# Saccharomyces cerevisiae COQ4, Ubiquinone biosynthesis protein COQ4, mitochondrial [O13525]

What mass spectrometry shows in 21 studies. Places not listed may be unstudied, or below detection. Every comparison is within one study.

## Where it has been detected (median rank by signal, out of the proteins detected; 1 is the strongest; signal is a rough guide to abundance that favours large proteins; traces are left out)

• cultured cells: no. 2200 of 3900 (13 studies, middle half 1800 to 2600)

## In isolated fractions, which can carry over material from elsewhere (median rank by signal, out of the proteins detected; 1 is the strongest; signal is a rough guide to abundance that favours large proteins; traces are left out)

• cultured cells, mitochondria: no. 480 of 2100 (2 studies, 300 to 660)
• cultured cells, carbonate-washed membranes: no. 590 of 2900 (1 study)
• cultured cells, crude membranes: no. 1000 of 3500 (1 study)

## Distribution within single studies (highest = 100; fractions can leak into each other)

• fractions of cultured cells: carbonate-washed membranes 100, ER membranes, Rtn1 immunoisolation 81, crude membranes 55, whole 30
• fractions of cultured cells: 3,000 g pellet 100, 1,000 g pellet 76, 6,000 g pellet 21

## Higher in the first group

• nitrogen limitation (C/N 30) vs carbon limitation, in Saccharomyces cerevisiae chemostat cultures at dilution rate 0.2 per hour: 1.9× (n=2)
• nitrogen limitation (C/N 50) vs carbon limitation, in Saccharomyces cerevisiae chemostat cultures at dilution rate 0.2 per hour: 1.9× (n=2)
• nitrogen limitation (C/N 115) vs carbon limitation, in Saccharomyces cerevisiae chemostat cultures at dilution rate 0.2 per hour: 2.3× (n=2)
• UPF3 deletion vs wild type, in Saccharomyces cerevisiae cells: 2.3× (n=4)
• 2 h glycerol at 37°C vs glucose, wild type, in Saccharomyces cerevisiae BY4741 cells: 1.5× (n=4)
• 8 mM DTT (2 h) vs untreated, in whole-cell homogenate of Saccharomyces cerevisiae (strain SSY122) cells grown in SCD medium: 1.7× (n=3)
• 2 ug/ml tunicamycin (3 h) vs untreated, in whole-cell homogenate of Saccharomyces cerevisiae (strain SSY122) cells grown in SCD medium: 2.3× (n=3)
• ethanol vs glucose as carbon source, wild type, in Saccharomyces cerevisiae cells: 2.2× (n=4)
• strain YSy764 vs wild-type BY4741, both in SC medium, in Saccharomyces cerevisiae cells: 1.9× (n=3)

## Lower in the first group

• 2 h recovery vs YPE growth, wild type, in Saccharomyces cerevisiae cells: 2× (n=3)
• 37 °C vs 23 °C in wild type, in mitochondria isolated from Saccharomyces cerevisiae YPH499 cells: 1.6× (n=4)

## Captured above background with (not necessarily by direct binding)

• Hsp78-GFP pull-down vs control pull-down, in anti-GFP pull-downs from Saccharomyces cerevisiae cells grown in galactose medium: quantified only in WT Hsp78-GFP (n=4)